== Arabidopsis thaliana ACP4 Acyl carrier protein 4, chloroplastic ==

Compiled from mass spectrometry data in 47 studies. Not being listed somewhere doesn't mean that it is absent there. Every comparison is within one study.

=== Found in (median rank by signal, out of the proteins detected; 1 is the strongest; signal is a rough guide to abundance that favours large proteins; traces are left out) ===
  leaf	#190 of 2700 (10 studies, middle half 130 to 850)
  shoot	#520 of 5200 (4 studies, 150 to 710)
  seedling	#490 of 4700 (15 studies, middle half 290 to 610)
  rosette	#490 of 3100 (4 studies, 190 to 900)
  whole plant	#1300 of 4800 (4 studies, 310 to 2600)
  seedling (Arabidopsis thaliana with Actinacidiphila cocklensis)	#1100 of 2400 (1 study)
  cultured cells	#1300 of 3100 (2 studies)
  leaf epidermis (Arabidopsis thaliana with Fusarium graminearum)	#1800 of 3600 (1 study)
  seed	#2700 of 7800 (1 study)
  seedling (Arabidopsis thaliana with Actinacidiphila bryophytorum)	#1500 of 2400 (1 study)
  cell suspension culture	#3100 of 4800 (1 study)

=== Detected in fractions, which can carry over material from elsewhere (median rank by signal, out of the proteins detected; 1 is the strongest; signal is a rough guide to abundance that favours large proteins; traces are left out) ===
  rosette, apoplast	#59 of 820 (1 study)
  seedling, heat-stable proteome	#80 of 650 (1 study)
  germinating seed, heat-stable proteome	#120 of 490 (1 study)
  leaf, membranes	#420 of 1500 (1 study)
  hypocotyl, cytosol	#470 of 1700 (1 study)
  seed, monosomes	#1600 of 6300 (1 study)

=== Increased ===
  imbibed (48 h) vs freshly harvested seeds, polysomal fraction, in seeds of Arabidopsis thaliana accession Col-0: 4.6-fold (n=3)
  24 h white light vs 0 h (etiolated), in whole seedlings of Arabidopsis thaliana Col-0 grown 3 days in the dark: 2.1-fold (n=3)
  72 h white light vs 0 h (etiolated), in whole seedlings of Arabidopsis thaliana Col-0 grown 3 days in the dark: 2.8-fold (n=3)
  96 h white light vs 0 h (etiolated), in whole seedlings of Arabidopsis thaliana Col-0 grown 3 days in the dark: 2.9-fold (n=3)
  light-grown vs dark-grown, in Arabidopsis thaliana cell suspension cultures: 3.2-fold (n=4)

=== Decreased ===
  combined high light and chilling stress (72 h) vs control conditions, in Col-0, in rosette leaves of Arabidopsis thaliana Col-0 plants: 1.7-fold (n=3)
  simultaneous copper and iron deficiency vs control, in rosette leaves of hydroponically grown Arabidopsis thaliana Col-0 plants: 1.6-fold (n=4)
  cold (5 °C, 7 days) at low light vs 20 °C at standard light, both with dexamethasone, in leaves of hydroponically grown Arabidopsis thaliana Col-0 wild-type plants: 1.8-fold
  Cvi-0 vs Col-0, imbibed seeds, monosomal fraction, in seeds of Arabidopsis thaliana accession Cvi-0 vs seeds of Arabidopsis thaliana accession Col-0: 3.5-fold (n=3)
  gun1-101 clpc1 double mutant (20 days) vs wild type (11 days), in seedlings of Arabidopsis thaliana Col-0: 1.9-fold (n=3)
  snap33-1 mutant vs wild type, in 12-day-old Arabidopsis thaliana seedlings: 1.8-fold (n=3)
  nitrogen starvation vs control with nitrogen, in Arabidopsis thaliana Col-0 plants: 1.7-fold (n=4)
  nitrogen starvation vs control with nitrogen, in atg5 knockout, in Arabidopsis thaliana plants: 2.1-fold (n=4)